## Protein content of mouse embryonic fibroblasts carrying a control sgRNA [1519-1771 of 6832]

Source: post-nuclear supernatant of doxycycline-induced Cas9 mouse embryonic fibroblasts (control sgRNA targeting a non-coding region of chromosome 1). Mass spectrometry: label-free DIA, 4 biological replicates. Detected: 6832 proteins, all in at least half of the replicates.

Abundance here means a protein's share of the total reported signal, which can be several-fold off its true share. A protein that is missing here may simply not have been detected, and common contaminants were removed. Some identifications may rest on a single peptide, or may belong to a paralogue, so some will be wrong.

Symbol	Accession	Protein name	Amount (ppm)	Seen in
Prpf3	Q922U1	U4/U6 small nuclear ribonucleoprotein Prp3	74	4/4
Ppil4	Q9CXG3	Peptidyl-prolyl cis-trans isomerase-like 4	74	4/4
Gtf2f2	Q8R0A0	General transcription factor IIF subunit 2	74	4/4
Chmp2a	Q9DB34	Charged multivesicular body protein 2a	74	4/4
Dcps	Q9DAR7	m7GpppX diphosphatase	74	4/4
Map1b	P14873	Microtubule-associated protein 1B	74	4/4
Arglu1	Q3UL36	Arginine and glutamate-rich protein 1	74	4/4
Mrpl9	Q99N94	Large ribosomal subunit protein bL9m	74	4/4
Prkar2a	P12367	cAMP-dependent protein kinase type II-alpha regulatory subunit	74	4/4
Ccn2	P29268	CCN family member 2	74	4/4
Polr1c	P52432	DNA-directed RNA polymerases I and III subunit RPAC1	74	4/4
Sec23ip	Q6NZC7	SEC23-interacting protein	74	4/4
Ccdc47	Q9D024	PAT complex subunit CCDC47	74	4/4
Sh3glb1	Q9JK48	Endophilin-B1	74	4/4
Flii	Q9JJ28	Protein flightless-1 homolog	73	4/4
Lrrc8c	Q8R502	Volume-regulated anion channel subunit LRRC8C	73	4/4
Pcyt1a	P49586	Choline-phosphate cytidylyltransferase A	73	4/4
Ndufa6	Q9CQZ5	NADH dehydrogenase [ubiquinone] 1 alpha subcomplex subunit 6	73	4/4
Csnk1d	Q9DC28	Casein kinase I isoform delta	73	4/4
Fmr1	P35922	Fragile X messenger ribonucleoprotein 1	73	4/4
Sec24d	Q6NXL1	SEC24 homolog D, COPII coat complex component	73	4/4
Ermp1	Q3UVK0	Endoplasmic reticulum metallopeptidase 1	73	4/4
Lmf2	Q8C3X8	Lipase maturation factor 2	73	4/4
Ogt	Q8CGY8	UDP-N-acetylglucosamine--peptide N-acetylglucosaminyltransferase 110 kDa subunit	73	4/4
Smarca4	Q3TKT4	SWI/SNF-related matrix-associated actin-dependent regulator of chromatin subfamily A member 4	72	4/4
Tmed2	Q9R0Q3	Transmembrane emp24 domain-containing protein 2	72	4/4
Crk	Q64010	Adapter molecule crk	72	4/4
Aebp1	Q640N1	Adipocyte enhancer-binding protein 1	72	4/4
Tsg101	Q61187	Tumor susceptibility gene 101 protein	72	4/4
Plxnb2	B2RXS4	Plexin-B2	72	4/4
Ap1s1	P61967	AP-1 complex subunit sigma-1A	72	4/4
Me2	Q99KE1	NAD-dependent malic enzyme, mitochondrial	72	4/4
Abhd16a	Q9Z1Q2	Phosphatidylserine lipase ABHD16A	72	4/4
Spr	Q64105	Sepiapterin reductase	72	4/4
Ncam1	P13595	Neural cell adhesion molecule 1	72	4/4
Naa10	Q9QY36	N-alpha-acetyltransferase 10	72	4/4
Blmh	Q8R016	Bleomycin hydrolase	72	4/4
Mad2l1	Q9Z1B5	Mitotic spindle assembly checkpoint protein MAD2A	72	4/4
Rnaseh2b	Q80ZV0	Ribonuclease H2 subunit B	72	4/4
Qdpr	Q8BVI4	Dihydropteridine reductase	71	4/4
Pus7	Q91VU7	Pseudouridylate synthase 7 homolog	71	4/4
Nherf1	P70441	Na(+)/H(+) exchange regulatory cofactor NHE-RF1	71	4/4
Glyr1	Q922P9	Cytokine-like nuclear factor N-PAC	71	4/4
Rnf213	E9Q555	E3 ubiquitin-protein ligase RNF213	71	4/4
Tars2	Q3UQ84	Threonine--tRNA ligase, mitochondrial	71	4/4
Ptgs2	Q05769	Prostaglandin G/H synthase 2	71	4/4
Lrrc47	Q505F5	Leucine-rich repeat-containing protein 47	71	4/4
Atp6v0d1	P51863	V-type proton ATPase subunit d 1	71	4/4
Chordc1	Q9D1P4	Cysteine and histidine-rich domain-containing protein 1	71	4/4
Dnajc7	Q9QYI3	DnaJ homolog subfamily C member 7	71	4/4
Sec61g	P60060	Protein transport protein Sec61 subunit gamma	71	4/4
Filip1l	Q6P6L0	Filamin A-interacting protein 1-like	71	4/4
Smc3	Q9CW03	Structural maintenance of chromosomes protein 3	71	4/4
Nckap1	P28660	Nck-associated protein 1	71	4/4
Vbp1	P61759	Prefoldin subunit 3	71	4/4
Nif3l1	Q9EQ80	NIF3-like protein 1	71	4/4
Rpl37	Q9D823	Large ribosomal subunit protein eL37	71	4/4
Marcksl1	P28667	MARCKS-related protein	70	4/4
Ube2d3	P61079	Ubiquitin-conjugating enzyme E2 D3	70	3/4
Rrm2	P11157	Ribonucleoside-diphosphate reductase subunit M2	70	4/4
Nptn	P97300	Neuroplastin	70	4/4
Mrpl45	Q9D0Q7	Large ribosomal subunit protein mL45	70	4/4
Crtap	Q9CYD3	Cartilage-associated protein	70	4/4
Gsk3b	Q9WV60	Glycogen synthase kinase-3 beta	70	4/4
Gtf2f1	Q3THK3	General transcription factor IIF subunit 1	70	4/4
Snx6	Q6P8X1	Sorting nexin-6	70	4/4
Nsdhl	Q9R1J0	Sterol-4-alpha-carboxylate 3-dehydrogenase, decarboxylating	70	4/4
Ddx18	Q8K363	ATP-dependent RNA helicase DDX18	70	4/4
Prpsap2	Q8R574	Phosphoribosyl pyrophosphate synthase-associated protein 2	70	4/4
Ccar2	Q8VDP4	Cell cycle and apoptosis regulator protein 2	70	4/4
B2m	P01887	Beta-2-microglobulin	70	4/4
Baz2b	A2AUY4	Bromodomain adjacent to zinc finger domain protein 2B	70	4/4
Mrps27	Q8BK72	Small ribosomal subunit protein mS27	70	4/4
Cggbp1	Q8BHG9	CGG triplet repeat-binding protein 1	70	4/4
Snx4	Q91YJ2	Sorting nexin-4	70	4/4
Wdr18	Q4VBE8	WD repeat-containing protein 18	70	4/4
Mcts1	Q9DB27	Malignant T-cell-amplified sequence 1	69	4/4
Wls	Q6DID7	Protein wntless homolog	69	4/4
Timm23	Q9WTQ8	Mitochondrial import inner membrane translocase subunit Tim23	69	4/4
Grsf1	Q8C5Q4	G-rich sequence factor 1	69	4/4
Nampt	Q99KQ4	Nicotinamide phosphoribosyltransferase	69	4/4
Pym1	Q8CHP5	Partner of Y14 and mago	69	4/4
Zc3h4	Q6ZPZ3	Zinc finger CCCH domain-containing protein 4	69	4/4
Pgm1	Q9D0F9	Phosphoglucomutase-1	69	4/4
Strn	O55106	Striatin	69	4/4
Klc2	O88448	Kinesin light chain 2	69	4/4
Ndufaf2	Q59J78	NADH dehydrogenase [ubiquinone] 1 alpha subcomplex assembly factor 2	69	4/4
Mrpl4	Q9DCU6	Large ribosomal subunit protein uL4m	69	4/4
Iars2	Q8BIJ6	Isoleucine--tRNA ligase, mitochondrial	69	4/4
Emc4	Q9CZX9	ER membrane protein complex subunit 4	69	4/4
Adam9	Q61072	Disintegrin and metalloproteinase domain-containing protein 9	69	4/4
Uchl3	Q9JKB1	Ubiquitin carboxyl-terminal hydrolase isozyme L3	69	4/4
Chlsn	Q9CXL3	Cholesin	69	4/4
Huwe1	Q7TMY8	E3 ubiquitin-protein ligase HUWE1	69	4/4
Csnk1a1	Q8BK63	Casein kinase I isoform alpha	68	4/4
Txndc9	Q9CQ79	Thioredoxin domain-containing protein 9	68	4/4
Ppp3ca	P63328	Protein phosphatase 3 catalytic subunit alpha	68	4/4
Pfdn1	Q9CWM4	Prefoldin subunit 1	68	4/4
Acot13	Q9CQR4	Acyl-coenzyme A thioesterase 13	68	4/4
Rps6ka3	P18654	Ribosomal protein S6 kinase alpha-3	68	4/4
Lsm6	P62313	U6 snRNA-associated Sm-like protein LSm6	68	4/4
Rhog	P84096	Rho-related GTP-binding protein RhoG	68	4/4
Prim1	P20664	DNA primase small subunit	68	4/4
Lnpep	Q8C129	Leucyl-cystinyl aminopeptidase	68	4/4
Htra2	Q9JIY5	Serine protease HTRA2, mitochondrial	68	4/4
Obsl1	D3YYU8	Obscurin-like protein 1	68	4/4
Ptk7	Q8BKG3	Inactive tyrosine-protein kinase 7	68	4/4
Gmds	Q8K0C9	GDP-mannose 4,6 dehydratase	68	4/4
Pqbp1	Q91VJ5	Polyglutamine-binding protein 1	68	4/4
Prkar2b	P31324	cAMP-dependent protein kinase type II-beta regulatory subunit	68	4/4
Ndufs8	Q8K3J1	NADH dehydrogenase [ubiquinone] iron-sulfur protein 8, mitochondrial	67	4/4
Cstf2	Q8BIQ5	Cleavage stimulation factor subunit 2	67	4/4
Aaas	P58742	Aladin	67	4/4
Cluh	Q5SW19	Clustered mitochondria protein homolog	67	4/4
Zc3h7a	E9PWW6	Zinc finger CCCH type containing 7 A	67	4/4
Crkl	P47941	Crk-like protein	67	4/4
Ostf1	Q62422	Osteoclast-stimulating factor 1	67	4/4
Gemin5	Q8BX17	Gem-associated protein 5	67	4/4
Hexim1	Q8R409	Protein HEXIM1	67	4/4
Abcd3	P55096	ATP-binding cassette sub-family D member 3	67	4/4
Tmem19	Q91W52	Transmembrane protein 19	67	4/4
Nt5c2	Q3V1L4	Cytosolic purine 5'-nucleotidase	67	4/4
Rcn1	Q05186	Reticulocalbin-1	67	4/4
Fth1	P09528	Ferritin heavy chain	67	4/4
Gapvd1	Q6PAR5	GTPase-activating protein and VPS9 domain-containing protein 1	67	4/4
Nab2	Q61127	NGFI-A-binding protein 2	66	4/4
Ak1	Q9R0Y5	Adenylate kinase isoenzyme 1	66	4/4
Dnajc13	D4AFX7	DnaJ heat shock protein family (Hsp40) member C13	66	4/4
Cyb5a	P56395	Cytochrome b5	66	4/4
Apool	Q78IK4	MICOS complex subunit Mic27	66	4/4
Alg8	Q6P8H8	Dolichyl pyrophosphate Glc1Man9GlcNAc2 alpha-1,3-glucosyltransferase	66	4/4
Cip2a	Q8BWY9	Protein CIP2A	66	4/4
Serpine1	P22777	Plasminogen activator inhibitor 1	66	4/4
Capn1	O35350	Calpain-1 catalytic subunit	66	4/4
Cnot3	Q8K0V4	CCR4-NOT transcription complex subunit 3	66	4/4
Tmem165	P52875	Putative divalent cation/proton antiporter TMEM165	66	4/4
Ppp1r7	Q3UM45	Protein phosphatase 1 regulatory subunit 7	66	4/4
Snx7	Q9CY18	Sorting nexin-7	66	4/4
Hdac7	Q8C2B3	Histone deacetylase 7	66	4/4
Wdfy1	E9Q4P1	WD repeat and FYVE domain-containing protein 1	66	4/4
Dap3	Q9ER88	Small ribosomal subunit protein mS29	66	4/4
Lclat1	Q3UN02	Lysocardiolipin acyltransferase 1	66	4/4
Nup205	B9EJ54	Nucleoporin 205	65	4/4
Letm1	Q9Z2I0	Mitochondrial proton/calcium exchanger protein	65	4/4
Nmd3	Q99L48	60S ribosomal export protein NMD3	65	4/4
Nars2	Q8BGV0	Asparaginyl-tRNA synthetase	65	4/4
Timm44	O35857	Mitochondrial import inner membrane translocase subunit TIM44	65	4/4
Lsm3	P62311	U6 snRNA-associated Sm-like protein LSm3	65	4/4
Cul3	Q9JLV5	Cullin-3	65	4/4
Hectd1	Q69ZR2	E3 ubiquitin-protein ligase HECTD1	65	4/4
Pitpna	P53810	Phosphatidylinositol transfer protein alpha isoform	65	4/4
Nucks1	Q80XU3	Nuclear ubiquitous casein and cyclin-dependent kinase substrate 1	65	4/4
Hectd4	E9Q2E4	HECT domain E3 ubiquitin protein ligase 4	65	4/4
Sec13	Q9D1M0	Protein SEC13 homolog	65	4/4
Pdcd6	P12815	Programmed cell death protein 6	65	4/4
Rida	P52760	2-iminobutanoate/2-iminopropanoate deaminase	65	4/4
Dnaja4	Q9JMC3	DnaJ homolog subfamily A member 4	65	4/4
Cyb5r1	Q9DB73	NADH-cytochrome b5 reductase 1	64	4/4
Magt1	Q9CQY5	Dolichyl-diphosphooligosaccharide--protein glycosyltransferase subunit MAGT1	64	4/4
Grwd1	Q810D6	Glutamate-rich WD repeat-containing protein 1	64	4/4
Asah1	Q9WV54	Acid ceramidase	64	4/4
Kif2a	P28740	Kinesin-like protein KIF2A	64	4/4
Lrpap1	P55302	Alpha-2-macroglobulin receptor-associated protein	64	4/4
Psmf1	Q8BHL8	Proteasome inhibitor PI31 subunit	64	4/4
Sf3b6	P59708	Splicing factor 3B subunit 6	64	4/4
Tubg1	P83887	Tubulin gamma-1 chain	64	4/4
Rab5b	P61021	Ras-related protein Rab-5B	64	4/4
Cul5	Q9D5V5	Cullin-5	64	4/4
Gatad2b	Q8VHR5	Transcriptional repressor p66-beta	64	4/4
Gpatch8	A2A6A1	G patch domain-containing protein 8	64	4/4
Vrk1	Q80X41	Serine/threonine-protein kinase VRK1	64	4/4
Cpne1	Q8C166	Copine-1	64	4/4
Itgav	P43406	Integrin alpha-V	64	4/4
Lrrc57	Q9D1G5	Leucine-rich repeat-containing protein 57	64	4/4
Stx12	Q9ER00	Syntaxin-12	64	4/4
Rexo2	Q9D8S4	Oligoribonuclease, mitochondrial	64	4/4
Ncbp1	Q3UYV9	Nuclear cap-binding protein subunit 1	64	4/4
Papss1	Q60967	Bifunctional 3'-phosphoadenosine 5'-phosphosulfate synthase 1	64	4/4
Fkbp11	Q9D1M7	Peptidyl-prolyl cis-trans isomerase FKBP11	64	4/4
Hnrnpll	Q921F4	Heterogeneous nuclear ribonucleoprotein L-like	64	4/4
Zc3h18	Q0P678	Zinc finger CCCH domain-containing protein 18	64	4/4
Ltv1	Q6NSQ7	Protein LTV1 homolog	64	4/4
Osbpl3	Q9DBS9	Oxysterol-binding protein-related protein 3	64	4/4
H2az1/H2az2	P0C0S6	Histone H2A.Z	64	4/4
Thoc1	Q8R3N6	THO complex subunit 1	64	4/4
Clptm1	Q8VBZ3	Putative lipid scramblase CLPTM1	64	4/4
Mrpl37	Q921S7	Large ribosomal subunit protein mL37	63	4/4
Pno1	Q9CPS7	RNA-binding protein PNO1	63	4/4
Tgfb1i1	Q62219	Transforming growth factor beta-1-induced transcript 1 protein	63	4/4
Bax	Q07813	Apoptosis regulator BAX	63	4/4
Mrps28	Q9CY16	Small ribosomal subunit protein bS1m	63	4/4
Cul1	Q9WTX6	Cullin-1	63	4/4
Grb10	Q60760	Growth factor receptor-bound protein 10	63	4/4
Picalm	Q7M6Y3	Phosphatidylinositol-binding clathrin assembly protein	63	4/4
Rap1gds1	E9Q912	Rap1 GTPase-GDP dissociation stimulator 1	63	4/4
Usp39	Q3TIX9	Ubiquitin carboxyl-terminal hydrolase 39	63	4/4
Prpf6	Q91YR7	Pre-mRNA-processing factor 6	63	4/4
Snx1	Q9WV80	Sorting nexin-1	63	4/4
Eef1e1	Q9D1M4	Eukaryotic translation elongation factor 1 epsilon-1	63	4/4
Nup214	Q80U93	Nuclear pore complex protein Nup214	63	4/4
Vti1b	O88384	Vesicle transport through interaction with t-SNAREs homolog 1B	63	4/4
Oxsr1	Q6P9R2	Serine/threonine-protein kinase OSR1	63	4/4
Tmem123	Q91Z22	Porimin	63	4/4
Znf593	Q9DB42	Zinc finger protein 593	63	4/4
Fkbp8	O35465	Peptidyl-prolyl cis-trans isomerase FKBP8	63	4/4
Nek7	Q9ES74	Serine/threonine-protein kinase Nek7	62	4/4
Tmem11	Q8BK08	Transmembrane protein 11, mitochondrial	62	4/4
Mtarc2	Q922Q1	Mitochondrial amidoxime reducing component 2	62	4/4
Aldh4a1	Q8CHT0	Delta-1-pyrroline-5-carboxylate dehydrogenase, mitochondrial	62	4/4
Mob1b	Q8BPB0	MOB kinase activator 1B	62	4/4
Nup50	Q9JIH2	Nuclear pore complex protein Nup50	62	4/4
Dnajc9	Q91WN1	DnaJ homolog subfamily C member 9	62	4/4
Mtch1	Q791T5	Mitochondrial carrier homolog 1	62	4/4
Poglut1	Q8BYB9	Protein O-glucosyltransferase 1	62	4/4
Idh1	O88844	Isocitrate dehydrogenase [NADP] cytoplasmic	62	4/4
Eny2	Q9JIX0	Transcription and mRNA export factor ENY2	62	4/4
Utp20	Q5XG71	Small subunit processome component 20 homolog	62	4/4
Nup35	Q8R4R6	Nucleoporin NUP35	61	4/4
Prpf39	Q8K2Z2	Pre-mRNA-processing factor 39	61	4/4
Parp3	Q3ULW8	Protein mono-ADP-ribosyltransferase PARP3	61	4/4
Arl2	Q9D0J4	ADP-ribosylation factor-like protein 2	61	4/4
Bzw2	Q91VK1	eIF5-mimic protein 1	61	4/4
Mrps15	Q9DC71	Small ribosomal subunit protein uS15m	61	4/4
Itga5	P11688	Integrin alpha-5	61	4/4
Pld3	O35405	5'-3' exonuclease PLD3	61	4/4
Eif2b2	Q99LD9	Translation initiation factor eIF2B subunit beta	61	4/4
Map6	Q7TSJ2	Microtubule-associated protein 6	61	4/4
Pus1	Q9WU56	Pseudouridylate synthase 1 homolog	61	4/4
Cst3	P21460	Cystatin-C	61	4/4
Nup54	Q8BTS4	Nuclear pore complex protein Nup54	61	4/4
Erlin1	Q91X78	Erlin-1	61	4/4
Prmt3	Q922H1	Protein arginine N-methyltransferase 3	60	4/4
Nipsnap2	O55126	Protein NipSnap homolog 2	60	4/4
Aldh9a1	Q9JLJ2	4-trimethylaminobutyraldehyde dehydrogenase	60	4/4
Dynlrb1	P62627	Dynein light chain roadblock-type 1	60	4/4
Cotl1	Q9CQI6	Coactosin-like protein	60	4/4
Afg2a	Q3UMC0	ATPase family gene 2 protein homolog A	60	4/4
Nfu1	Q9QZ23	NFU1 iron-sulfur cluster scaffold homolog, mitochondrial	60	4/4
Gcat	O88986	2-amino-3-ketobutyrate coenzyme A ligase, mitochondrial	60	4/4
Anapc1	P53995	Anaphase-promoting complex subunit 1	60	4/4
Ghitm	Q91VC9	Growth hormone-inducible transmembrane protein	60	4/4
Stau1	Q9Z108	Double-stranded RNA-binding protein Staufen homolog 1	60	4/4
Mrpl21	Q9D1N9	Large ribosomal subunit protein bL21m	60	4/4
Csnk2a2	O54833	Casein kinase II subunit alpha'	60	4/4
Ppme1	Q8BVQ5	Protein phosphatase methylesterase 1	60	4/4
Zranb2	Q9R020	Zinc finger Ran-binding domain-containing protein 2	60	4/4
Adnp	Q9Z103	Activity-dependent neuroprotector homeobox protein	60	4/4
Glt8d1	Q6NSU3	Glycosyltransferase 8 domain-containing protein 1	60	4/4
Fndc3b	Q6NWW9	Fibronectin type III domain-containing protein 3B	59	4/4
Hnrnpul1	Q8VDM6	Heterogeneous nuclear ribonucleoprotein U-like protein 1	59	4/4
Ythdf2	Q91YT7	YTH domain-containing family protein 2	59	4/4
Cep170	Q6A065	Centrosomal protein of 170 kDa	59	4/4
Dock7	Q8R1A4	Dedicator of cytokinesis protein 7	59	4/4